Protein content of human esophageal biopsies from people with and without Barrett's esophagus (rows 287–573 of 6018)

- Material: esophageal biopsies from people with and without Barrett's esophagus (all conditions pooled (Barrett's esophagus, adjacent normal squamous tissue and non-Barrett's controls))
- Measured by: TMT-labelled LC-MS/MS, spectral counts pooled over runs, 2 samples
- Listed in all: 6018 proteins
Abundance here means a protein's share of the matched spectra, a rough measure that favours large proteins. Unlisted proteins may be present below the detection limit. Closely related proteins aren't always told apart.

Solute carrier family 25 member 3 (SLC25A3): 0.061%; F-actin-capping protein subunit beta (CAPZB): 0.061%; Succinate dehydrogenase [ubiquinone] flavoprotein subunit, mitochondrial (SDHA): 0.06%; 26S proteasome non-ATPase regulatory subunit 1 (PSMD1): 0.06%; Small proline-rich protein 2A (SPRR2A): 0.06%; Chloride intracellular channel protein 1 (CLIC1): 0.06%; Cytoplasmic aconitate hydratase (ACO1): 0.059%; Glutamine--tRNA ligase (QARS1): 0.059%; Complement factor H (CFH): 0.059%; PDZ and LIM domain protein 5 (PDLIM5): 0.059%; Small ribosomal subunit protein uS2 (RPSA): 0.059%; Fibronectin (FN1): 0.059%; C-1-tetrahydrofolate synthase, cytoplasmic (MTHFD1): 0.059%; Heterogeneous nuclear ribonucleoprotein A3 (HNRNPA3): 0.059%; Aminopeptidase B (RNPEP): 0.059%; Non-POU domain-containing octamer-binding protein (NONO): 0.058%; Protein S100-A2 (S100A2): 0.058%; Calpain-2 catalytic subunit (CAPN2): 0.058%; Chloride intracellular channel protein 6 (CLIC6): 0.058%; Protein FAM83H (FAM83H): 0.058%; Caldesmon (CALD1): 0.058%; 26S proteasome regulatory subunit 10B (PSMC6): 0.058%; PDZ and LIM domain protein 1 (PDLIM1): 0.058%; Actin-related protein 2/3 complex subunit 2 (ARPC2): 0.058%; ATP-dependent 6-phosphofructokinase, platelet type (PFKP): 0.058%; Kinesin-1 heavy chain (KIF5B): 0.058%; Fibrinogen gamma chain (FGG): 0.058%; Far upstream element-binding protein 2 (KHSRP): 0.057%; Alcohol dehydrogenase 1C (ADH1C): 0.057%.
Small ribosomal subunit protein eS4, X isoform (RPS4X): 0.057%; Transforming protein RhoA (RHOA): 0.057%; Elongation factor 1-gamma (EEF1G): 0.057%; Tyrosine--tRNA ligase, cytoplasmic (YARS1): 0.057%; Catenin beta-1 (CTNNB1): 0.057%; Interleukin enhancer-binding factor 3 (ILF3): 0.057%; Peptidyl-prolyl cis-trans isomerase FKBP4 (FKBP4): 0.057%; Catalase (CAT): 0.057%; Phosphatidylethanolamine-binding protein 1 (PEBP1): 0.057%; Myoferlin (MYOF): 0.057%; Protein diaphanous homolog 1 (DIAPH1): 0.057%; Perilipin-3 (PLIN3): 0.056%; Heterogeneous nuclear ribonucleoprotein D0 (HNRNPD): 0.056%; Core histone macro-H2A.1 (MACROH2A1): 0.056%; Annexin A3 (ANXA3): 0.056%; Histone H2AX (H2AX): 0.056%; Aspartate aminotransferase, cytoplasmic (GOT1): 0.056%; Drebrin-like protein (DBNL): 0.056%; Glycerol-3-phosphate dehydrogenase, mitochondrial (GPD2): 0.056%; Annexin A11 (ANXA11): 0.056%; Protein disulfide-isomerase A6 (PDIA6): 0.056%; Histone H3.1 (H3C1): 0.056%; Aldehyde dehydrogenase family 3 member A2 (ALDH3A2): 0.055%; STE20-like serine/threonine-protein kinase (SLK): 0.055%; Actin-related protein 2 (ACTR2): 0.055%; Hemoglobin subunit delta (HBD): 0.055%; Calmodulin-like protein 3 (CALML3): 0.055%; Immunoglobulin kappa light chain (P0DOX7): 0.055%; Protein S100-A10 (S100A10): 0.055%.
Splicing factor, proline- and glutamine-rich (SFPQ): 0.055%; 26S proteasome non-ATPase regulatory subunit 2 (PSMD2): 0.055%; Glycogen phosphorylase, liver form (PYGL): 0.055%; Na(+)/H(+) exchange regulatory cofactor NHE-RF1 (NHERF1): 0.054%; Splicing factor 3B subunit 1 (SF3B1): 0.054%; Desmocollin-2 (DSC2): 0.054%; Large ribosomal subunit protein uL10 (RPLP0): 0.054%; Nucleoside diphosphate kinase B (NME2): 0.054%; Cytosol aminopeptidase (LAP3): 0.054%; Ubiquitin-ribosomal protein eS31 fusion protein (RPS27A): 0.054%; Inorganic pyrophosphatase (PPA1): 0.054%; Large ribosomal subunit protein eL8 (RPL7A): 0.054%; Arginine--tRNA ligase, cytoplasmic (RARS1): 0.054%; ATP-citrate synthase (ACLY): 0.054%; Coatomer subunit delta (ARCN1): 0.054%; Heterogeneous nuclear ribonucleoprotein R (HNRNPR): 0.054%; Filaggrin (FLG): 0.053%; Dynactin subunit 1 (DCTN1): 0.053%; Carbonyl reductase [NADPH] 1 (CBR1): 0.053%; RNA-splicing ligase RtcB homolog (RTCB): 0.053%; Utrophin (UTRN): 0.053%; Cytochrome b-c1 complex subunit 1, mitochondrial (UQCRC1): 0.053%; Serpin B13 (SERPINB13): 0.053%; Epoxide hydrolase 1 (EPHX1): 0.053%; SERPINE1 mRNA-binding protein 1 (SERBP1): 0.053%; Glutamine--fructose-6-phosphate aminotransferase [isomerizing] 1 (GFPT1): 0.052%; ATP synthase peripheral stalk subunit d, mitochondrial (ATP5PD): 0.052%; Desmoglein-1 (DSG1): 0.052%; Creatine kinase U-type, mitochondrial (CKMT1A): 0.052%.
Protein S100-A16 (S100A16): 0.052%; Isoleucine--tRNA ligase, cytoplasmic (IARS1): 0.052%; Ras-related protein Rab-1A (RAB1A): 0.052%; Cathepsin D (CTSD): 0.052%; Coatomer subunit gamma-1 (COPG1): 0.052%; Mitochondrial proton/calcium exchanger protein (LETM1): 0.052%; Thioredoxin domain-containing protein 5 (TXNDC5): 0.052%; Apoptosis-inducing factor 1, mitochondrial (AIFM1): 0.051%; GTP-binding nuclear protein Ran (RAN): 0.051%; Coronin-1C (CORO1C): 0.051%; UTP--glucose-1-phosphate uridylyltransferase (UGP2): 0.051%; D-3-phosphoglycerate dehydrogenase (PHGDH): 0.051%; B-cell receptor-associated protein 31 (BCAP31): 0.051%; Transforming acidic coiled-coil-containing protein 2 (TACC2): 0.051%; T-complex protein 1 subunit eta (CCT7): 0.051%; Fructose-bisphosphate aldolase B (ALDOB): 0.051%; Large ribosomal subunit protein uL16 (RPL10): 0.051%; Phosphopentomutase (PGM2): 0.051%; Heterogeneous nuclear ribonucleoprotein U-like protein 2 (HNRNPUL2): 0.051%; DNA damage-binding protein 1 (DDB1): 0.05%; Nucleophosmin (NPM1): 0.05%; ATP-dependent RNA helicase DDX1 (DDX1): 0.05%; L-lactate dehydrogenase B chain (LDHB): 0.05%; Eukaryotic translation initiation factor 5A-1 (EIF5A): 0.05%; Nucleobindin-2 (NUCB2): 0.05%; Catechol O-methyltransferase (COMT): 0.05%; Pre-mRNA-processing-splicing factor 8 (PRPF8): 0.05%; Ladinin-1 (LAD1): 0.05%; UDP-glucose:glycoprotein glucosyltransferase 1 (UGGT1): 0.05%.
Tight junction protein 2 (TJP2): 0.05%; Large ribosomal subunit protein eL6 (RPL6): 0.05%; Dynamin-2 (DNM2): 0.05%; Isoleucine--tRNA ligase, mitochondrial (IARS2): 0.05%; Protein S100-A14 (S100A14): 0.05%; Deoxynucleoside triphosphate triphosphohydrolase SAMHD1 (SAMHD1): 0.05%; Complement factor B (CFB): 0.049%; 10 kDa heat shock protein, mitochondrial (HSPE1): 0.049%; Actin-related protein 2/3 complex subunit 1A (ARPC1A): 0.049%; Cytochrome c oxidase subunit 4 isoform 1, mitochondrial (COX4I1): 0.049%; Trifunctional purine biosynthetic protein adenosine-3 (GART): 0.049%; Heterogeneous nuclear ribonucleoprotein L (HNRNPL): 0.049%; Macrophage-capping protein (CAPG): 0.049%; Glycine--tRNA ligase (GARS1): 0.049%; Epidermal growth factor receptor kinase substrate 8-like protein 2 (EPS8L2): 0.049%; Nucleoprotein TPR (TPR): 0.048%; Threonine--tRNA ligase 1, cytoplasmic (TARS1): 0.048%; Septin-7 (SEPTIN7): 0.048%; Large ribosomal subunit protein uL23 (RPL23A): 0.048%; Vitamin D-binding protein (GC): 0.048%; Proteasome subunit alpha type-6 (PSMA6): 0.048%; Protein flightless-1 homolog (FLII): 0.048%; Eukaryotic translation initiation factor 3 subunit C (EIF3C): 0.048%; Non-selective voltage-gated ion channel VDAC2 (VDAC2): 0.048%; Transcription intermediary factor 1-beta (TRIM28): 0.048%; Small ribosomal subunit protein uS17 (RPS11): 0.048%; Collagen alpha-1(I) chain (COL1A1): 0.048%; Cocaine esterase (CES2): 0.048%; N-acetylneuraminate-9-phosphate synthase (NANS): 0.048%.
Immunoglobulin heavy constant mu (IGHM): 0.048%; NADH dehydrogenase [ubiquinone] flavoprotein 1, mitochondrial (NDUFV1): 0.048%; GDP-mannose 4,6 dehydratase (GMDS): 0.048%; 2,4-dienoyl-CoA reductase [(3E)-enoyl-CoA-producing], mitochondrial (DECR1): 0.048%; Poly [ADP-ribose] polymerase 1 (PARP1): 0.047%; Large ribosomal subunit protein eL20 (RPL18A): 0.047%; Cytoplasmic FMR1-interacting protein 1 (CYFIP1): 0.047%; Calmodulin-1 (CALM1): 0.047%; Golgi apparatus protein 1 (GLG1): 0.047%; Vesicle-fusing ATPase (NSF): 0.047%; Carbonic anhydrase 1 (CA1): 0.047%; ATP-dependent 6-phosphofructokinase, liver type (PFKL): 0.047%; Coagulation factor XIII A chain (F13A1): 0.047%; Large ribosomal subunit protein uL13 (RPL13A): 0.047%; Adenylate kinase 2, mitochondrial (AK2): 0.047%; CAP-Gly domain-containing linker protein 1 (CLIP1): 0.047%; Lipoma-preferred partner (LPP): 0.047%; Glyoxalase domain-containing protein 4 (GLOD4): 0.047%; N-acetyl-D-glucosamine kinase (NAGK): 0.047%; Keratin, type II cytoskeletal 7 (KRT7): 0.047%; Superoxide dismutase [Cu-Zn] (SOD1): 0.046%; Plasminogen (PLG): 0.046%; Small ribosomal subunit protein eS12 (RPS12): 0.046%; Electron transfer flavoprotein subunit beta (ETFB): 0.046%; Golgin subfamily B member 1 (GOLGB1): 0.046%; Unconventional myosin-XVIIIa (MYO18A): 0.046%; 26S proteasome non-ATPase regulatory subunit 3 (PSMD3): 0.046%; Enoyl-CoA hydratase, mitochondrial (ECHS1): 0.046%; Leucine--tRNA ligase, cytoplasmic (LARS1): 0.046%.
Ceruloplasmin (CP): 0.045%; Matrin-3 (MATR3): 0.045%; Small ribosomal subunit protein uS4 (RPS9): 0.045%; Prohibitin 1 (PHB1): 0.045%; Laminin subunit gamma-1 (LAMC1): 0.045%; Glutathione reductase, mitochondrial (GSR): 0.045%; Delta-1-pyrroline-5-carboxylate dehydrogenase, mitochondrial (ALDH4A1): 0.045%; E3 ubiquitin-protein ligase HUWE1 (HUWE1): 0.045%; Aldo-keto reductase family 1 member C3 (AKR1C3): 0.044%; DnaJ homolog subfamily B member 1 (DNAJB1): 0.044%; Aspartate aminotransferase, mitochondrial (GOT2): 0.044%; Myosin light polypeptide 6 (MYL6): 0.044%; Eukaryotic translation initiation factor 3 subunit L (EIF3L): 0.044%; Importin subunit beta-1 (KPNB1): 0.044%; Protein NDRG1 (NDRG1): 0.044%; Tenascin-X (TNXB): 0.044%; Protein S100-A11 (S100A11): 0.044%; Poly(rC)-binding protein 1 (PCBP1): 0.044%; Decorin (DCN): 0.044%; Acyl-CoA-binding protein (DBI): 0.044%; E3 SUMO-protein ligase RanBP2 (RANBP2): 0.044%; Heterogeneous nuclear ribonucleoprotein H (HNRNPH1): 0.044%; Small ribosomal subunit protein eS10 (RPS10): 0.044%; Phosphoglucomutase-1 (PGM1): 0.044%; T-complex protein 1 subunit zeta (CCT6A): 0.044%; Peroxiredoxin-2 (PRDX2): 0.044%; Heat shock-related 70 kDa protein 2 (HSPA2): 0.044%; 14-3-3 protein beta/alpha (YWHAB): 0.044%; Small ribosomal subunit protein uS15 (RPS13): 0.044%.
Proteasome activator complex subunit 1 (PSME1): 0.043%; Eukaryotic peptide chain release factor GTP-binding subunit ERF3A (GSPT1): 0.043%; Afadin (AFDN): 0.043%; 3-hydroxyacyl-CoA dehydrogenase type-2 (HSD17B10): 0.043%; Tight junction protein 1 (TJP1): 0.043%; Aldo-keto reductase family 1 member A1 (AKR1A1): 0.043%; Protein transport protein Sec31A (SEC31A): 0.043%; Specifically androgen-regulated gene protein (SARG): 0.043%; Tropomyosin beta chain (TPM2): 0.043%; Desmocollin-3 (DSC3): 0.043%; Histone H1.5 (H1-5): 0.043%; LIM and SH3 domain protein 1 (LASP1): 0.043%; Epidermal growth factor receptor kinase substrate 8-like protein 1 (EPS8L1): 0.043%; Platelet-activating factor acetylhydrolase IB subunit beta (PAFAH1B1): 0.043%; Rho GDP-dissociation inhibitor 1 (ARHGDIA): 0.043%; Guanine nucleotide-binding protein G(I)/G(S)/G(T) subunit beta-2 (GNB2): 0.043%; Vacuolar protein sorting-associated protein 4B (VPS4B): 0.043%; Vacuolar protein sorting-associated protein 35 (VPS35): 0.042%; Dynactin subunit 2 (DCTN2): 0.042%; Sterol carrier protein 2 (SCP2): 0.042%; General vesicular transport factor p115 (USO1): 0.042%; Laminin subunit beta-2 (LAMB2): 0.042%; Propionyl-CoA carboxylase alpha chain, mitochondrial (PCCA): 0.042%; Lysine--tRNA ligase (KARS1): 0.042%; Nicotinamide phosphoribosyltransferase (NAMPT): 0.042%; Plasminogen activator inhibitor 2 (SERPINB2): 0.042%; Tubulin--tyrosine ligase-like protein 12 (TTLL12): 0.042%; Alanine--tRNA ligase, cytoplasmic (AARS1): 0.042%; 26S proteasome regulatory subunit 4 (PSMC1): 0.042%.
Medium-chain specific acyl-CoA dehydrogenase, mitochondrial (ACADM): 0.042%; NAD(P)H dehydrogenase [quinone] 1 (NQO1): 0.042%; Plastin-2 (LCP1): 0.042%; Pyruvate dehydrogenase E1 component subunit beta, mitochondrial (PDHB): 0.042%; Amine oxidase [flavin-containing] A (MAOA): 0.042%; BAG family molecular chaperone regulator 3 (BAG3): 0.042%; Hydroxyacyl-coenzyme A dehydrogenase, mitochondrial (HADH): 0.041%; Annexin A10 (ANXA10): 0.041%; ATP synthase peripheral stalk subunit OSCP, mitochondrial (ATP5PO): 0.041%; Small ribosomal subunit protein uS5 (RPS2): 0.041%; Ras-related protein Rab-14 (RAB14): 0.041%; Rho GTPase-activating protein 1 (ARHGAP1): 0.041%; Guanine nucleotide-binding protein G(i) subunit alpha-2 (GNAI2): 0.041%; BAR/IMD domain-containing adapter protein 2 (BAIAP2): 0.041%; Annexin A7 (ANXA7): 0.041%; Prohibitin-2 (PHB2): 0.041%; Chloride intracellular channel protein 3 (CLIC3): 0.041%; Large ribosomal subunit protein uL11 (RPL12): 0.041%; Large ribosomal subunit protein uL2 (RPL8): 0.041%; Mitochondrial inner membrane m-AAA protease component AFG3L2 (AFG3L2): 0.041%; Short-chain specific acyl-CoA dehydrogenase, mitochondrial (ACADS): 0.041%; Lon protease homolog, mitochondrial (LONP1): 0.041%; Small ribosomal subunit protein eS19 (RPS19): 0.041%; Delta(3,5)-Delta(2,4)-dienoyl-CoA isomerase, mitochondrial (ECH1): 0.041%; Large ribosomal subunit protein eL13 (RPL13): 0.04%; Leucine-rich repeat-containing protein 59 (LRRC59): 0.04%; Liver carboxylesterase 1 (CES1): 0.04%; Small ribosomal subunit protein eS8 (RPS8): 0.04%; Dynamin-like GTPase OPA1, mitochondrial (OPA1): 0.04%.
Succinyl-CoA:3-ketoacid coenzyme A transferase 1, mitochondrial (OXCT1): 0.04%; Eukaryotic translation initiation factor 3 subunit B (EIF3B): 0.04%; Parkinson disease protein 7 (PARK7): 0.04%; Serine/threonine-protein phosphatase PP1-alpha catalytic subunit (PPP1CA): 0.04%; Heat shock protein 105 kDa (HSPH1): 0.04%; Copine-3 (CPNE3): 0.04%; Endoplasmic reticulum aminopeptidase 1 (ERAP1): 0.04%; Interleukin-1 receptor antagonist protein (IL1RN): 0.04%; Coronin-1A (CORO1A): 0.04%; Microtubule-actin cross-linking factor 1, isoforms 1/2/3/4/5 (MACF1): 0.04%; Nck-associated protein 1 (NCKAP1): 0.04%; Uncharacterized protein C6orf132 (C6orf132): 0.04%; Electron transfer flavoprotein-ubiquinone oxidoreductase, mitochondrial (ETFDH): 0.04%; Dolichyl-diphosphooligosaccharide--protein glycosyltransferase subunit 2 (RPN2): 0.04%; Peroxiredoxin-5, mitochondrial (PRDX5): 0.04%; Collagen alpha-1(VII) chain (COL7A1): 0.039%; Collagen alpha-2(VI) chain (COL6A2): 0.039%; Signal transducer and activator of transcription 1-alpha/beta (STAT1): 0.039%; Large ribosomal subunit protein uL1 (RPL10A): 0.039%; Glucosidase 2 subunit beta (PRKCSH): 0.039%; Translationally-controlled tumor protein (TPT1): 0.039%; Alpha-soluble NSF attachment protein (NAPA): 0.039%; Immunoglobulin heavy constant alpha 1 (IGHA1): 0.039%; Protein S100-P (S100P): 0.039%; ATP synthase F(1) complex subunit gamma, mitochondrial (ATP5F1C): 0.039%; Polypyrimidine tract-binding protein 1 (PTBP1): 0.039%.